Arabidopsis thaliana RPL9D Large ribosomal subunit protein uL6x

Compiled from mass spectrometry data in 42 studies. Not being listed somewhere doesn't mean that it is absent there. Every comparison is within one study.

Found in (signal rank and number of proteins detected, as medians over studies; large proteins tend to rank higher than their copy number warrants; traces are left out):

embryo	#280 of 1900 (1 study)
mature pollen	#510 of 3700 (1 study)
seedling (Arabidopsis thaliana with Actinacidiphila bryophytorum)	#590 of 2400 (1 study)
root	#1100 of 6600 (5 studies, 310 to 1900)
seedling (Arabidopsis thaliana with Actinacidiphila cocklensis)	#700 of 2400 (1 study)
shoot	#1400 of 5200 (4 studies, 830 to 2100)
rosette	#1500 of 3800 (3 studies, 1200 to 2200)
seedling	#1700 of 4200 (16 studies, middle half 1200 to 2300)
seed	#2400 of 7800 (1 study)
dry seed	#1600 of 2800 (1 study)
leaf	#1800 of 3100 (1 study)
cell suspension culture	#2300 of 4800 (1 study)
whole plant	#2500 of 4600 (5 studies, 1300 to 3100)

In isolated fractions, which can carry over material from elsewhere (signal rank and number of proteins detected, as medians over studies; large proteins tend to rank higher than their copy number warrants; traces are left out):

seed, monosomes	#240 of 6300 (1 study)
seed, polysomes	#520 of 5300 (1 study)
chloroplasts	#610 of 3700 (1 study)
root, plasma membrane	#780 of 4800 (1 study)
cell suspension culture, soluble fraction	#1100 of 6000 (1 study)

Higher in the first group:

phosphate vs phosphate-starved, in Arabidopsis thaliana suspension cell cultures: 2.1x (n=4)
phosphite vs phosphate-starved, in Arabidopsis thaliana suspension cell cultures: 1.5x (n=4)
bpg2-2 mutant vs wild type, in 3-day-old Arabidopsis thaliana seedlings: 1.6x (n=3)

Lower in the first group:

Cvi-0 vs Col-0, imbibed seeds, monosomal fraction, in seeds of Arabidopsis thaliana accession Cvi-0 vs seeds of Arabidopsis thaliana accession Col-0: 10x (n=3)
Cvi-0 vs Col-0, imbibed seeds, polysomal fraction, in seeds of Arabidopsis thaliana accession Cvi-0 vs seeds of Arabidopsis thaliana accession Col-0: 6.8x (n=3)

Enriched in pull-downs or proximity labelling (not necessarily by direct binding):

RPL18 pull-down vs Col-0 control, in immunoprecipitates from total extracts of Arabidopsis thaliana seedlings: quantified only in RPL18 IP (n=2)
RPL18 pull-down vs Col-0 control, in immunoprecipitates from mitochondria-enriched fractions of Arabidopsis thaliana seedlings: quantified only in RPL18 IP (n=2)
AP-3β-GFP pull-down vs GFP alone, in anti-GFP pull-downs from 7-day-old Arabidopsis thaliana seedlings expressing AP-3β-GFP vs anti-GFP pull-downs from 7-day-old Arabidopsis thaliana seedlings expressing GFP: quantified only in AP-3β-GFP (n=2)
ERC1-TurboID pull-down vs TurboID alone, in streptavidin pull-downs of biotinylated proteins from Arabidopsis thaliana seedlings expressing TurboID: 2x (n=3)